Title: EHF (ETS homologous factor) in Homo sapiens

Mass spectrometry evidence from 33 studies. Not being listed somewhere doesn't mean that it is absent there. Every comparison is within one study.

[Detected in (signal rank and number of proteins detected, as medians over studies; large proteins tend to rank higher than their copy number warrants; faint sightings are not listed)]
- OVCAR-3 cells	#2500 of 7300 (1 study)
- urinary bladder	#2100 of 4600 (1 study)
- OE33 cells	#2000 of 3700 (1 study)
- SU.86.86 cells	#3300 of 7900 (1 study)
- KM12 cells	#2600 of 4300 (1 study)
- KM12C cells	#3300 of 6800 (1 study)
- SNU-C5 cells (Homo sapiens with Escherichia coli)	#4000 of 9100 (1 study)
- SNU-C5 cells	#3800 of 8000 (1 study)
- prostate cancer organoids	#3600 of 7100 (1 study)
- LS180 cells	#4600 of 11000 (1 study)
- KM12L4a cells	#3500 of 5600 (1 study)
- MDA-MB-468 cells	#4500 of 8800 (2 studies, 4200 to 4900)
- low-grade serous ovarian carcinoma cell lines	#3700 of 5500 (1 study)
- LNCaP cells	#4100 of 6600 (3 studies, 2500 to 5000)
- colorectal cancer organoids	#4000 of 6400 (1 study)
- enteroids	#4000 of 6300 (1 study)
- HT-29 cells	#4900 of 9100 (3 studies, 1900 to 5300)
- A431 cells	#4600 of 7900 (1 study)
- KM12SM cells	#4200 of 6700 (1 study)
- LS174T cells	#4000 of 6000 (1 study)
- GP2d cells	#4200 of 6200 (1 study)
- SW1463 cells	#5600 of 8600 (1 study)
- HCT116 cells	#7000 of 11000 (1 study)
- HEK293 cells	#7600 of 11000 (1 study)

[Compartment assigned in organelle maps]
- nucleus	NCI-H1975 cells, NCI-H2009 cells, NCI-H727 cells

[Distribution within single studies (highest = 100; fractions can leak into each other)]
- pancreas cancer cell lines 100, upper aerodigestive tract cancer cell lines 79, large intestine cancer cell lines 71, urinary tract cancer cells 58, down to thyroid cancer cells 17
- HCC1187 cells 100, LCC2 cells 86, HCC70 cells 84, HCC1937 cells 68, down to HCC1569 cells 20
- SUM149PT cells 100, T47D cells 59, HCC1143 cells 48, HCC1419 cells 33, down to MCF7 cells 13
- HCC1599 cells 100, HCC2157 cells 76, MDA-MB-453 cells 59, SUM185PE cells 42, down to BT-549 cells 19
- SU.86.86 cells 100

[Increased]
- human Huh7 cells | 10 µM DUBTAC A1 (48 h) vs DMSO | 2.2× (n=3)
- human LNCaP prostate cancer cells vs human RWPE-1 benign prostate epithelial cells | LNCaP prostate cancer cells vs benign RWPE-1 cells, both in MEM | quantified only in LNCaP (n=3)
- human SW1222 colorectal cancer cells | acidic pH 6.4 vs pH 7.4, both in hypoxia | 1.6× (n=3)

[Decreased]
- human induced pluripotent stem cells 201B7 vs human dermal fibroblasts HDF1388 in culture | iPSC 201B7 vs parental dermal fibroblasts | quantified only in Fibroblasts (n=3)
- human LNCaP cells grown in charcoal-stripped serum medium | 10 nM R1881 vs ethanol vehicle | 3.2× (n=3)
- human LNCaP cells | compound T (48 h) vs DMSO | 2.5× (n=3)
- human NCI-H1944 lung adenocarcinoma cells | IFN-γ (24 h) vs no IFN-γ, both with PTP4A1 siRNA | 1.4× (n=3)
- human NCI-H1944 lung adenocarcinoma cells | IFN-γ (48 h) vs no IFN-γ, both with PTP4A1 siRNA | 1.5× (n=3)
- human OVCAR3 ovarian cancer cells | wheldone (1 µM, 24 h) vs DMSO | 1.7× (n=3)
- human U251 glioblastoma cells under continuous temozolomide treatment | temozolomide for 6 days vs untreated | 2.1× (n=5)
- human U251 glioblastoma cells under continuous temozolomide treatment | temozolomide for 10 days vs untreated | 1.6× (n=5)
- human U251 glioblastoma cells under continuous temozolomide treatment | temozolomide for 21 days vs untreated | 1.9× (n=5)

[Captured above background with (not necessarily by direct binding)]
- RIME pull-downs from human 42D enzalutamide-resistant prostate cancer cells | ARNTL pull-down vs IgG, enzalutamide-resistant 42D cells | quantified only in ARNTL 42D (n=4)